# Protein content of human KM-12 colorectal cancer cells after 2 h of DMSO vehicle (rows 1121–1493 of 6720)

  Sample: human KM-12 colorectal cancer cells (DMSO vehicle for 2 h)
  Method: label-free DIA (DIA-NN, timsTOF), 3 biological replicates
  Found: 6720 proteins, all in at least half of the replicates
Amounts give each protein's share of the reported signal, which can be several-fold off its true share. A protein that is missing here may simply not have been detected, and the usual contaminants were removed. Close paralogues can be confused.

  PTBP3 – Polypyrimidine tract-binding protein 3 [O95758]  170 ppm
  EMC4 – ER membrane protein complex subunit 4 [Q5J8M3]  170 ppm
  AP1S1 – AP-1 complex subunit sigma-1A [P61966]  170 ppm
  ELAC2 – Zinc phosphodiesterase ELAC protein 2 [Q9BQ52]  170 ppm
  LMAN2 – Vesicular integral-membrane protein VIP36 [Q12907]  170 ppm
  UBE2K – Ubiquitin-conjugating enzyme E2 K [P61086]  170 ppm
  PSMC6 – 26S proteasome regulatory subunit 10B [P62333]  170 ppm
  NCLN – BOS complex subunit NCLN [Q969V3]  170 ppm
  AHNAK2 – Protein AHNAK2 [Q8IVF2]  170 ppm
  PAFAH1B2 – Platelet-activating factor acetylhydrolase IB subunit alpha2 [P68402]  170 ppm
  COMTD1 – Catechol O-methyltransferase domain-containing protein 1 [Q86VU5]  170 ppm
  MRPS6 – Small ribosomal subunit protein bS6m [P82932]  170 ppm
  CSE1L – Exportin-2 [P55060]  170 ppm
  SRM – Spermidine synthase [P19623]  170 ppm
  WDR12 – Ribosome biogenesis protein WDR12 [Q9GZL7]  170 ppm
  CPT1A – Carnitine O-palmitoyltransferase 1, liver isoform [P50416]  170 ppm
  NUP214 – Nuclear pore complex protein Nup214 [P35658]  170 ppm
  NDUFB6 – NADH dehydrogenase [ubiquinone] 1 beta subcomplex subunit 6 [O95139]  170 ppm
  POLR1A – DNA-directed RNA polymerase I subunit RPA1 [O95602]  170 ppm
  MRPL44 – Large ribosomal subunit protein mL44 [Q9H9J2]  170 ppm
  LIG1 – DNA ligase 1 [P18858]  170 ppm
  EMC7 – Endoplasmic reticulum membrane protein complex subunit 7 [Q9NPA0]  170 ppm
  LSM2 – U6 snRNA-associated Sm-like protein LSm2 [Q9Y333]  170 ppm
  CHERP – Calcium homeostasis endoplasmic reticulum protein [Q8IWX8]  170 ppm
  XAB2 – Pre-mRNA-splicing factor SYF1 [Q9HCS7]  160 ppm
  GPX1 – Glutathione peroxidase 1 [P07203]  160 ppm
  RRP9 – U3 small nucleolar RNA-interacting protein 2 [O43818]  160 ppm
  MTCH2 – Mitochondrial carrier homolog 2 [Q9Y6C9]  160 ppm
  POLR2A – DNA-directed RNA polymerase II subunit RPB1 [P24928]  160 ppm
  AHCYL1 – S-adenosylhomocysteine hydrolase-like protein 1 [O43865]  160 ppm
  NHP2 – H/ACA ribonucleoprotein complex subunit 2 [Q9NX24]  160 ppm
  SBNO1 – Protein strawberry notch homolog 1 [A3KN83]  160 ppm
  TWF2 – Twinfilin-2 [Q6IBS0]  160 ppm
  PTCD3 – Small ribosomal subunit protein mS39 [Q96EY7]  160 ppm
  NSUN2 – RNA cytosine C(5)-methyltransferase NSUN2 [Q08J23]  160 ppm
  CSTB – Cystatin-B [P04080]  160 ppm
  LUC7L3 – Luc7-like protein 3 [O95232]  160 ppm
  UBAP2 – Ubiquitin-associated protein 2 [Q5T6F2]  160 ppm
  HSPA4 – Heat shock 70 kDa protein 4 [P34932]  160 ppm
  POP1 – Ribonucleases P/MRP protein subunit POP1 [Q99575]  160 ppm
  CTR9 – RNA polymerase-associated protein CTR9 homolog [Q6PD62]  160 ppm
  RANGAP1 – Ran GTPase-activating protein 1 [P46060]  160 ppm
  PWP1 – Periodic tryptophan protein 1 homolog [Q13610]  160 ppm
  PRKAR2A – cAMP-dependent protein kinase type II-alpha regulatory subunit [P13861]  160 ppm
  KIAA2013 – Uncharacterized protein KIAA2013 [Q8IYS2]  160 ppm
  NMD3 – 60S ribosomal export protein NMD3 [Q96D46]  160 ppm
  MRPL16 – Large ribosomal subunit protein uL16m [Q9NX20]  160 ppm
  AURKB – Aurora kinase B [Q96GD4]  160 ppm
  CYP2S1 – Cytochrome P450 2S1 [Q96SQ9]  160 ppm
  PAICS – Bifunctional phosphoribosylaminoimidazole carboxylase/phosphoribosylaminoimidazole succinocarboxamide synthetase [P22234]  160 ppm
  DHCR7 – 7-dehydrocholesterol reductase [Q9UBM7]  160 ppm
  INTS3 – Integrator complex subunit 3 [Q68E01]  160 ppm
  ACOT8 – Acyl-coenzyme A thioesterase 8 [O14734]  160 ppm
  PHC2 – Polyhomeotic-like protein 2 [Q8IXK0]  160 ppm
  GTF2F1 – General transcription factor IIF subunit 1 [P35269]  160 ppm
  RAE1 – mRNA export factor RAE1 [P78406]  160 ppm
  XRCC1 – DNA repair protein XRCC1 [P18887]  160 ppm
  SPCS2 – Signal peptidase complex subunit 2 [Q15005]  160 ppm
  DLAT – Dihydrolipoyllysine-residue acetyltransferase component of pyruvate dehydrogenase complex, mitochondrial [P10515]  160 ppm
  SYPL1 – Synaptophysin-like protein 1 [Q16563]  160 ppm
  DIDO1 – Death-inducer obliterator 1 [Q9BTC0]  160 ppm
  RAB33B – Ras-related protein Rab-33B [Q9H082]  160 ppm
  MRPL22 – Large ribosomal subunit protein uL22m [Q9NWU5]  160 ppm
  GOSR1 – Golgi SNAP receptor complex member 1 [O95249]  160 ppm
  SUPT6H – Transcription elongation factor SPT6 [Q7KZ85]  160 ppm
  LSM12 – Protein LSM12 [Q3MHD2]  160 ppm
  SRSF10 – Serine/arginine-rich splicing factor 10 [O75494]  160 ppm
  CAPNS1 – Calpain small subunit 1 [P04632]  160 ppm
  ZMPSTE24 – CAAX prenyl protease 1 homolog [O75844]  160 ppm
  NCOA5 – Nuclear receptor coactivator 5 [Q9HCD5]  160 ppm
  DNAJC2 – DnaJ homolog subfamily C member 2 [Q99543]  160 ppm
  NBN – Nibrin [O60934]  160 ppm
  RBM25 – RNA-binding protein 25 [P49756]  160 ppm
  SORD – Sorbitol dehydrogenase [Q00796]  160 ppm
  MRPL9 – Large ribosomal subunit protein bL9m [Q9BYD2]  160 ppm
  SRPRA – Signal recognition particle receptor subunit alpha [P08240]  160 ppm
  RAB1B – Ras-related protein Rab-1B [Q9H0U4]  160 ppm
  VPS29 – Vacuolar protein sorting-associated protein 29 [Q9UBQ0]  160 ppm
  XPNPEP3 – Xaa-Pro aminopeptidase 3 [Q9NQH7]  160 ppm
  LARP4B – La-related protein 4B [Q92615]  160 ppm
  NUP160 – Nuclear pore complex protein Nup160 [Q12769]  160 ppm
  MRPS15 – Small ribosomal subunit protein uS15m [P82914]  160 ppm
  WDR3 – WD repeat-containing protein 3 [Q9UNX4]  160 ppm
  TBL3 – Transducin beta-like protein 3 [Q12788]  160 ppm
  TAOK3 – Serine/threonine-protein kinase TAO3 [Q9H2K8]  150 ppm
  RRP1B – Ribosomal RNA processing protein 1 homolog B [Q14684]  150 ppm
  ABCE1 – ATP-binding cassette sub-family E member 1 [P61221]  150 ppm
  AGR3 – Anterior gradient protein 3 [Q8TD06]  150 ppm
  CDK5RAP3 – CDK5 regulatory subunit-associated protein 3 [Q96JB5]  150 ppm
  UTP4 – U3 small nucleolar RNA-associated protein 4 homolog [Q969X6]  150 ppm
  UGGT1 – UDP-glucose:glycoprotein glucosyltransferase 1 [Q9NYU2]  150 ppm
  CLPX – ATP-dependent clpX-like chaperone, mitochondrial [O76031]  150 ppm
  MRPL4 – Large ribosomal subunit protein uL4m [Q9BYD3]  150 ppm
  NAA25 – N-alpha-acetyltransferase 25, NatB auxiliary subunit [Q14CX7]  150 ppm
  SYNE1 – Nesprin-1 [Q8NF91]  150 ppm
  ECH1 – Delta(3,5)-Delta(2,4)-dienoyl-CoA isomerase, mitochondrial [Q13011]  150 ppm
  TMOD3 – Tropomodulin-3 [Q9NYL9]  150 ppm
  OSBPL8 – Oxysterol-binding protein-related protein 8 [Q9BZF1]  150 ppm
  COX5A – Cytochrome c oxidase subunit 5A, mitochondrial [P20674]  150 ppm
  SNX3 – Sorting nexin-3 [O60493]  150 ppm
  UGT1A6 – UDP-glucuronosyltransferase 1A6 [P19224]  150 ppm
  ALCAM – CD166 antigen [Q13740]  150 ppm
  NOP14 – Nucleolar protein 14 [P78316]  150 ppm
  RBM17 – Splicing factor 45 [Q96I25]  150 ppm
  ABI1 – Abl interactor 1 [Q8IZP0]  150 ppm
  PTPA – Serine/threonine-protein phosphatase 2A activator [Q15257]  150 ppm
  UBE2H – Ubiquitin-conjugating enzyme E2 H [P62256]  150 ppm
  CDC73 – Parafibromin [Q6P1J9]  150 ppm
  ACADVL – Very long-chain specific acyl-CoA dehydrogenase, mitochondrial [P49748]  150 ppm
  MRPL3 – Large ribosomal subunit protein uL3m [P09001]  150 ppm
  KPNA6 – Importin subunit alpha-7 [O60684]  150 ppm
  PRC1 – Protein regulator of cytokinesis 1 [O43663]  150 ppm
  GALE – UDP-glucose 4-epimerase [Q14376]  150 ppm
  RBM26 – RNA-binding protein 26 [Q5T8P6]  150 ppm
  DDX49 – Probable ATP-dependent RNA helicase DDX49 [Q9Y6V7]  150 ppm
  ACSL4 – Long-chain-fatty-acid--CoA ligase 4 [O60488]  150 ppm
  PRKRA – Interferon-inducible double-stranded RNA-dependent protein kinase activator A [O75569]  150 ppm
  IPO5 – Importin-5 [O00410]  150 ppm
  GART – Trifunctional purine biosynthetic protein adenosine-3 [P22102]  150 ppm
  NASP – Nuclear autoantigenic sperm protein [P49321]  150 ppm
  DCTN1 – Dynactin subunit 1 [Q14203]  150 ppm
  SRP54 – Signal recognition particle subunit SRP54 [P61011]  150 ppm
  LMO7 – LIM domain only protein 7 [Q8WWI1]  150 ppm
  ACO2 – Aconitate hydratase, mitochondrial [Q99798]  150 ppm
  NUP155 – Nuclear pore complex protein Nup155 [O75694]  150 ppm
  TBRG4 – FAST kinase domain-containing protein 4 [Q969Z0]  150 ppm
  CD59 – CD59 glycoprotein [P13987]  150 ppm
  SFXN1 – Sideroflexin-1 [Q9H9B4]  150 ppm
  CAD – Multifunctional protein CAD [P27708]  150 ppm
  CRKL – Crk-like protein [P46109]  150 ppm
  WIPF2 – WAS/WASL-interacting protein family member 2 [Q8TF74]  150 ppm
  BAIAP2L1 – BAR/IMD domain-containing adapter protein 2-like 1 [Q9UHR4]  150 ppm
  GHITM – Growth hormone-inducible transmembrane protein [Q9H3K2]  150 ppm
  NPM3 – Nucleoplasmin-3 [O75607]  150 ppm
  CD2AP – CD2-associated protein [Q9Y5K6]  150 ppm
  NUP54 – Nucleoporin p54 [Q7Z3B4]  150 ppm
  MRPL20 – Large ribosomal subunit protein bL20m [Q9BYC9]  150 ppm
  CEMIP – Cell migration-inducing and hyaluronan-binding protein [Q8WUJ3]  150 ppm
  PPAN – Suppressor of SWI4 1 homolog [Q9NQ55]  150 ppm
  HNRNPLL – Heterogeneous nuclear ribonucleoprotein L-like [Q8WVV9]  150 ppm
  NOL11 – Nucleolar protein 11 [Q9H8H0]  150 ppm
  UTP14A – U3 small nucleolar RNA-associated protein 14 homolog A [Q9BVJ6]  150 ppm
  SF3A2 – Splicing factor 3A subunit 2 [Q15428]  150 ppm
  THOC3 – THO complex subunit 3 [Q96J01]  150 ppm
  PIGS – GPI-anchor transamidase component PIGS [Q96S52]  150 ppm
  TBL2 – Transducin beta-like protein 2 [Q9Y4P3]  150 ppm
  CRAT – Carnitine O-acetyltransferase [P43155]  150 ppm
  FAF2 – FAS-associated factor 2 [Q96CS3]  150 ppm
  AKR1A1 – Aldo-keto reductase family 1 member A1 [P14550]  150 ppm
  PDS5A – Sister chromatid cohesion protein PDS5 homolog A [Q29RF7]  150 ppm
  POLD1 – DNA polymerase delta catalytic subunit [P28340]  150 ppm
  RAB35 – Ras-related protein Rab-35 [Q15286]  150 ppm
  HSD17B11 – Estradiol 17-beta-dehydrogenase 11 [Q8NBQ5]  150 ppm
  PPP4R3A – Serine/threonine-protein phosphatase 4 regulatory subunit 3A [Q6IN85]  150 ppm
  NOB1 – RNA-binding protein NOB1 [Q9ULX3]  150 ppm
  TMX2 – Thioredoxin-related transmembrane protein 2 [Q9Y320]  140 ppm
  SEC16A – Protein transport protein Sec16A [O15027]  140 ppm
  MRPS27 – Small ribosomal subunit protein mS27 [Q92552]  140 ppm
  MESD – LRP chaperone MESD [Q14696]  140 ppm
  TM9SF2 – Transmembrane 9 superfamily member 2 [Q99805]  140 ppm
  DSTN – Destrin [P60981]  140 ppm
  CALU – Calumenin [O43852]  140 ppm
  ZMYND8 – MYND-type zinc finger-containing chromatin reader ZMYND8 [Q9ULU4]  140 ppm
  DARS2 – Aspartate--tRNA ligase, mitochondrial [Q6PI48]  140 ppm
  ZNF326 – DBIRD complex subunit ZNF326 [Q5BKZ1]  140 ppm
  LAMP2 – Lysosome-associated membrane glycoprotein 2 [P13473]  140 ppm
  PPA2 – Inorganic pyrophosphatase 2, mitochondrial [Q9H2U2]  140 ppm
  HELLS – Lymphoid-specific helicase [Q9NRZ9]  140 ppm
  VPS4A – Vacuolar protein sorting-associated protein 4A [Q9UN37]  140 ppm
  RBM15 – RNA-binding protein 15 [Q96T37]  140 ppm
  HSP90AB2P – Putative heat shock protein HSP 90-beta 2 [Q58FF8]  140 ppm
  UHRF1 – E3 ubiquitin-protein ligase UHRF1 [Q96T88]  140 ppm
  GORASP2 – Golgi reassembly-stacking protein 2 [Q9H8Y8]  140 ppm
  HSPA14 – Heat shock 70 kDa protein 14 [Q0VDF9]  140 ppm
  MRPL39 – Large ribosomal subunit protein mL39 [Q9NYK5]  140 ppm
  PFKM – ATP-dependent 6-phosphofructokinase, muscle type [P08237]  140 ppm
  CELF1 – CUGBP Elav-like family member 1 [Q92879]  140 ppm
  MRPS22 – Small ribosomal subunit protein mS22 [P82650]  140 ppm
  HK1 – Hexokinase-1 [P19367]  140 ppm
  ASPH – Aspartyl/asparaginyl beta-hydroxylase [Q12797]  140 ppm
  MSI2 – RNA-binding protein Musashi homolog 2 [Q96DH6]  140 ppm
  MTX2 – Metaxin-2 [O75431]  140 ppm
  TIMM50 – Mitochondrial import inner membrane translocase subunit TIM50 [Q3ZCQ8]  140 ppm
  EIF2B3 – Translation initiation factor eIF2B subunit gamma [Q9NR50]  140 ppm
  ACBD5 – Acyl-CoA-binding domain-containing protein 5 [Q5T8D3]  140 ppm
  ARPC5L – Actin-related protein 2/3 complex subunit 5-like protein [Q9BPX5]  140 ppm
  LTA4H – Leukotriene A-4 hydrolase [P09960]  140 ppm
  GLG1 – Golgi apparatus protein 1 [Q92896]  140 ppm
  NUP133 – Nuclear pore complex protein Nup133 [Q8WUM0]  140 ppm
  DECR2 – Peroxisomal 2,4-dienoyl-CoA reductase [(3E)-enoyl-CoA-producing] [Q9NUI1]  140 ppm
  COPG2 – Coatomer subunit gamma-2 [Q9UBF2]  140 ppm
  DDAH1 – N(G),N(G)-dimethylarginine dimethylaminohydrolase 1 [O94760]  140 ppm
  REG4 – Regenerating islet-derived protein 4 [Q9BYZ8]  140 ppm
  PYM1 – Partner of Y14 and mago [Q9BRP8]  140 ppm
  TMED2 – Transmembrane emp24 domain-containing protein 2 [Q15363]  140 ppm
  COLGALT1 – Procollagen galactosyltransferase 1 [Q8NBJ5]  140 ppm
  NUP205 – Nuclear pore complex protein Nup205 [Q92621]  140 ppm
  NOTCH2 – Neurogenic locus notch homolog protein 2 [Q04721]  140 ppm
  USP5 – Ubiquitin carboxyl-terminal hydrolase 5 [P45974]  140 ppm
  DIAPH1 – Protein diaphanous homolog 1 [O60610]  140 ppm
  TP53BP1 – TP53-binding protein 1 [Q12888]  140 ppm
  INTS11 – Integrator complex subunit 11 [Q5TA45]  140 ppm
  DNAJC11 – DnaJ homolog subfamily C member 11 [Q9NVH1]  140 ppm
  SACM1L – Phosphatidylinositol-3-phosphatase SAC1 [Q9NTJ5]  140 ppm
  RPP25L – Ribonuclease P protein subunit p25-like protein [Q8N5L8]  140 ppm
  KIF5B – Kinesin-1 heavy chain [P33176]  140 ppm
  ERLIN1 – Erlin-1 [O75477]  140 ppm
  DRG2 – Developmentally-regulated GTP-binding protein 2 [P55039]  140 ppm
  DIMT1 – Dimethyladenosine transferase [Q9UNQ2]  140 ppm
  TXNDC5 – Thioredoxin domain-containing protein 5 [Q8NBS9]  140 ppm
  PARP2 – Poly [ADP-ribose] polymerase 2 [Q9UGN5]  140 ppm
  NCKAP1 – Nck-associated protein 1 [Q9Y2A7]  140 ppm
  YTHDF1 – YTH domain-containing family protein 1 [Q9BYJ9]  140 ppm
  EEF1E1 – Eukaryotic translation elongation factor 1 epsilon-1 [O43324]  140 ppm
  SPINT2 – Kunitz-type protease inhibitor 2 [O43291]  140 ppm
  SPATS2L – SPATS2-like protein [Q9NUQ6]  140 ppm
  STAG2 – Cohesin subunit SA-2 [Q8N3U4]  140 ppm
  MYO18A – Unconventional myosin-XVIIIa [Q92614]  140 ppm
  CRNKL1 – Crooked neck-like protein 1 [Q9BZJ0]  140 ppm
  CFDP1 – Craniofacial development protein 1 [Q9UEE9]  140 ppm
  MSH2 – DNA mismatch repair protein Msh2 [P43246]  140 ppm
  PSMB1 – Proteasome subunit beta type-1 [P20618]  140 ppm
  ITGB1 – Integrin beta-1 [P05556]  140 ppm
  DPP4 – Dipeptidyl peptidase 4 [P27487]  140 ppm
  CD44 – CD44 antigen [P16070]  140 ppm
  STRAP – Serine-threonine kinase receptor-associated protein [Q9Y3F4]  140 ppm
  GPD2 – Glycerol-3-phosphate dehydrogenase, mitochondrial [P43304]  140 ppm
  ENDOG – Endonuclease G, mitochondrial [Q14249]  140 ppm
  MRRF – Ribosome-recycling factor, mitochondrial [Q96E11]  140 ppm
  ATP6V0D1 – V-type proton ATPase subunit d 1 [P61421]  140 ppm
  NDUFV1 – NADH dehydrogenase [ubiquinone] flavoprotein 1, mitochondrial [P49821]  140 ppm
  RPS6KA4 – Ribosomal protein S6 kinase alpha-4 [O75676]  140 ppm
  NFATC2IP – NFATC2-interacting protein [Q8NCF5]  140 ppm
  YTHDF2 – YTH domain-containing family protein 2 [Q9Y5A9]  140 ppm
  DYNC1LI2 – Cytoplasmic dynein 1 light intermediate chain 2 [O43237]  140 ppm
  ERGIC1 – Endoplasmic reticulum-Golgi intermediate compartment protein 1 [Q969X5]  140 ppm
  SEC61A1 – Protein transport protein Sec61 subunit alpha isoform 1 [P61619]  140 ppm
  GOLGA2 – Golgin subfamily A member 2 [Q08379]  140 ppm
  EIF1 – Eukaryotic translation initiation factor 1 [P41567]  140 ppm
  PDLIM7 – PDZ and LIM domain protein 7 [Q9NR12]  130 ppm
  DERL1 – Derlin-1 [Q9BUN8]  130 ppm
  WDR74 – WD repeat-containing protein 74 [Q6RFH5]  130 ppm
  BRD8 – Bromodomain-containing protein 8 [Q9H0E9]  130 ppm
  CORO2A – Coronin-2A [Q92828]  130 ppm
  PSMD1 – 26S proteasome non-ATPase regulatory subunit 1 [Q99460]  130 ppm
  CDK12 – Cyclin-dependent kinase 12 [Q9NYV4]  130 ppm
  CSNK1D – Casein kinase I isoform delta [P48730]  130 ppm
  SAP30BP – SAP30-binding protein [Q9UHR5]  130 ppm
  NIP7 – 60S ribosome subunit biogenesis protein NIP7 homolog [Q9Y221]  130 ppm
  BRI3BP – BRI3-binding protein [Q8WY22]  130 ppm
  TEX10 – Testis-expressed protein 10 [Q9NXF1]  130 ppm
  GATAD2A – Transcriptional repressor p66-alpha [Q86YP4]  130 ppm
  TRMT10A – tRNA methyltransferase 10 homolog A [Q8TBZ6]  130 ppm
  DDX41 – Probable ATP-dependent RNA helicase DDX41 [Q9UJV9]  130 ppm
  DHFR – Dihydrofolate reductase [P00374]  130 ppm
  MCAT – Malonyl-CoA-acyl carrier protein transacylase, mitochondrial [Q8IVS2]  130 ppm
  WDR18 – WD repeat-containing protein 18 [Q9BV38]  130 ppm
  EXOSC10 – Exosome complex component 10 [Q01780]  130 ppm
  TST – Thiosulfate sulfurtransferase [Q16762]  130 ppm
  POLDIP2 – Polymerase delta-interacting protein 2 [Q9Y2S7]  130 ppm
  MOB1B/MOB1A – MOB kinase activator 1B [Q7L9L4]  130 ppm
  CDCA8 – Borealin [Q53HL2]  130 ppm
  SLC16A3 – Monocarboxylate transporter 4 [O15427]  130 ppm
  CCNB1 – G2/mitotic-specific cyclin-B1 [P14635]  130 ppm
  PLK1 – Serine/threonine-protein kinase PLK1 [P53350]  130 ppm
  SCRIB – Protein scribble homolog [Q14160]  130 ppm
  RBM28 – RNA-binding protein 28 [Q9NW13]  130 ppm
  KPNA3 – Importin subunit alpha-4 [O00505]  130 ppm
  PDCD10 – Programmed cell death protein 10 [Q9BUL8]  130 ppm
  MRPS18A – Large ribosomal subunit protein mL66 [Q9NVS2]  130 ppm
  CAPN2 – Calpain-2 catalytic subunit [P17655]  130 ppm
  RANBP6 – Ran-binding protein 6 [O60518]  130 ppm
  DHRS7B – Dehydrogenase/reductase SDR family member 7B [Q6IAN0]  130 ppm
  PLS3 – Plastin-3 [P13797]  130 ppm
  PRPF38A – Pre-mRNA-splicing factor 38A [Q8NAV1]  130 ppm
  KHDRBS3 – KH domain-containing, RNA-binding, signal transduction-associated protein 3 [O75525]  130 ppm
  PPIL4 – Peptidyl-prolyl cis-trans isomerase-like 4 [Q8WUA2]  130 ppm
  PPIG – Peptidyl-prolyl cis-trans isomerase G [Q13427]  130 ppm
  ZC3H14 – Zinc finger CCCH domain-containing protein 14 [Q6PJT7]  130 ppm
  PGRMC2 – Membrane-associated progesterone receptor component 2 [O15173]  130 ppm
  AP2S1 – AP-2 complex subunit sigma [P53680]  130 ppm
  HIP1R – Huntingtin-interacting protein 1-related protein [O75146]  130 ppm
  EIF4E2 – Eukaryotic translation initiation factor 4E type 2 [O60573]  130 ppm
  NLE1 – Notchless protein homolog 1 [Q9NVX2]  130 ppm
  TM9SF4 – Transmembrane 9 superfamily member 4 [Q92544]  130 ppm
  SAR1A – Small COPII coat GTPase SAR1A [Q9NR31]  130 ppm
  GNA11 – Guanine nucleotide-binding protein subunit alpha-11 [P29992]  130 ppm
  SRSF2 – Serine/arginine-rich splicing factor 2 [Q01130]  130 ppm
  KIF22 – Kinesin-like protein KIF22 [Q14807]  130 ppm
  CEBPZ – CCAAT/enhancer-binding protein zeta [Q03701]  130 ppm
  SCFD1 – Sec1 family domain-containing protein 1 [Q8WVM8]  130 ppm
  MAT2B – Methionine adenosyltransferase 2 subunit beta [Q9NZL9]  130 ppm
  KPNA4 – Importin subunit alpha-3 [O00629]  130 ppm
  IGF2BP3 – Insulin-like growth factor 2 mRNA-binding protein 3 [O00425]  130 ppm
  CDC40 – Pre-mRNA-processing factor 17 [O60508]  130 ppm
  SEC22B – Vesicle-trafficking protein SEC22b [O75396]  130 ppm
  POLR2E – DNA-directed RNA polymerases I, II, and III subunit RPABC1 [P19388]  130 ppm
  YME1L1 – ATP-dependent zinc metalloprotease YME1L1 [Q96TA2]  130 ppm
  EIF2B1 – Translation initiation factor eIF2B subunit alpha [Q14232]  130 ppm
  NCAPG – Condensin complex subunit 3 [Q9BPX3]  130 ppm
  HSDL2 – Hydroxysteroid dehydrogenase-like protein 2 [Q6YN16]  130 ppm
  VIL1 – Villin-1 [P09327]  130 ppm
  EXOSC2 – Exosome complex component RRP4 [Q13868]  130 ppm
  SATB1 – DNA-binding protein SATB1 [Q01826]  130 ppm
  MRPS33 – Small ribosomal subunit protein mS33 [Q9Y291]  130 ppm
  CISD2 – CDGSH iron-sulfur domain-containing protein 2 [Q8N5K1]  130 ppm
  KIAA1217 – Sickle tail protein homolog [Q5T5P2]  130 ppm
  ANKZF1 – tRNA endonuclease ANKZF1 [Q9H8Y5]  130 ppm
  AAAS – Aladin [Q9NRG9]  130 ppm
  LIMA1 – LIM domain and actin-binding protein 1 [Q9UHB6]  130 ppm
  ATP6AP1 – V-type proton ATPase subunit S1 [Q15904]  130 ppm
  ACSL3 – Fatty acid CoA ligase Acsl3 [O95573]  130 ppm
  CSNK2B – Casein kinase II subunit beta [P67870]  130 ppm
  GALNT1 – Polypeptide N-acetylgalactosaminyltransferase 1 [Q10472]  130 ppm
  RTF2 – Replication termination factor 2 [Q9BY42]  130 ppm
  CDK2 – Cyclin-dependent kinase 2 [P24941]  130 ppm
  CLIP1 – CAP-Gly domain-containing linker protein 1 [P30622]  130 ppm
  SMPD4 – Sphingomyelin phosphodiesterase 4 [Q9NXE4]  130 ppm
  APEH – Acylamino-acid-releasing enzyme [P13798]  130 ppm
  TMEM126A – Transmembrane protein 126A [Q9H061]  130 ppm
  SRPK1 – SRSF protein kinase 1 [Q96SB4]  130 ppm
  ECHS1 – Enoyl-CoA hydratase, mitochondrial [P30084]  130 ppm
  ITPK1 – Inositol-tetrakisphosphate 1-kinase [Q13572]  130 ppm
  GFM1 – Elongation factor G, mitochondrial [Q96RP9]  130 ppm
  SYMPK – Symplekin [Q92797]  130 ppm
  NCBP2 – Nuclear cap-binding protein subunit 2 [P52298]  130 ppm
  GRSF1 – G-rich sequence factor 1 [Q12849]  120 ppm
  CTDSPL2 – CTD small phosphatase-like protein 2 [Q05D32]  120 ppm
  UTP25 – U3 small nucleolar RNA-associated protein 25 homolog [Q68CQ4]  120 ppm
  ABLIM1 – Actin-binding LIM protein 1 [O14639]  120 ppm
  LLGL2 – LLGL scribble cell polarity complex component 2 [Q6P1M3]  120 ppm
  FAM98B – Protein FAM98B [Q52LJ0]  120 ppm
  NDUFA2 – NADH dehydrogenase [ubiquinone] 1 alpha subcomplex subunit 2 [O43678]  120 ppm
  SMC1A – Structural maintenance of chromosomes protein 1A [Q14683]  120 ppm
  AQR – RNA helicase aquarius [O60306]  120 ppm
  THYN1 – Thymocyte nuclear protein 1 [Q9P016]  120 ppm
  MRPL12 – Large ribosomal subunit protein bL12m [P52815]  120 ppm
  KDM1A – Lysine-specific histone demethylase 1A [O60341]  120 ppm
  RPA1 – Replication protein A 70 kDa DNA-binding subunit [P27694]  120 ppm
  CCAR1 – Cell division cycle and apoptosis regulator protein 1 [Q8IX12]  120 ppm
  UQCRQ – Cytochrome b-c1 complex subunit 8 [O14949]  120 ppm
  HPRT1 – Hypoxanthine-guanine phosphoribosyltransferase [P00492]  120 ppm
  PTPN1 – Tyrosine-protein phosphatase non-receptor type 1 [P18031]  120 ppm
  RCL1 – RNA 3'-terminal phosphate cyclase-like protein [Q9Y2P8]  120 ppm
  ASNS – Asparagine synthetase [glutamine-hydrolyzing] [P08243]  120 ppm
  PPP3CA – Protein phosphatase 3 catalytic subunit alpha [Q08209]  120 ppm
  ACOT7 – Cytosolic acyl coenzyme A thioester hydrolase [O00154]  120 ppm
  PWP2 – Periodic tryptophan protein 2 homolog [Q15269]  120 ppm
  OCIAD1 – OCIA domain-containing protein 1 [Q9NX40]  120 ppm
  CTSB – Cathepsin B [P07858]  120 ppm
  AGPAT5 – 1-acyl-sn-glycerol-3-phosphate acyltransferase epsilon [Q9NUQ2]  120 ppm
  MRPS9 – Small ribosomal subunit protein uS9m [P82933]  120 ppm
  NAMPT – Nicotinamide phosphoribosyltransferase [P43490]  120 ppm
  MRPL58 – Large ribosomal subunit protein mL62 [Q14197]  120 ppm
  NELFE – Negative elongation factor E [P18615]  120 ppm
  ACP1 – Low molecular weight phosphotyrosine protein phosphatase [P24666]  120 ppm
  EIF4H – Eukaryotic translation initiation factor 4H [Q15056]  120 ppm
  BLVRB – Flavin reductase (NADPH) [P30043]  120 ppm
  ERO1A – ERO1-like protein alpha [Q96HE7]  120 ppm
  UBE2D3 – Ubiquitin-conjugating enzyme E2 D3 [P61077]  120 ppm
  LARP4 – La-related protein 4 [Q71RC2]  120 ppm
  CDCP1 – CUB domain-containing protein 1 [Q9H5V8]  120 ppm
  RPS6KA1 – Ribosomal protein S6 kinase alpha-1 [Q15418]  120 ppm
  SEPTIN10 – Septin-10 [Q9P0V9]  120 ppm
  HCFC1 – Host cell factor 1 [P51610]  120 ppm
  APOO – MICOS complex subunit MIC26 [Q9BUR5]  120 ppm
  MRPL53 – Large ribosomal subunit protein mL53 [Q96EL3]  120 ppm
  PTPRF – Receptor-type tyrosine-protein phosphatase F [P10586]  120 ppm
  METAP1 – Methionine aminopeptidase 1 [P53582]  120 ppm
  TOMM34 – Mitochondrial import receptor subunit TOM34 [Q15785]  120 ppm
  TLN1 – Talin-1 [Q9Y490]  120 ppm
  CPSF1 – Cleavage and polyadenylation specificity factor subunit 1 [Q10570]  120 ppm
  PTDSS1 – Phosphatidylserine synthase 1 [P48651]  120 ppm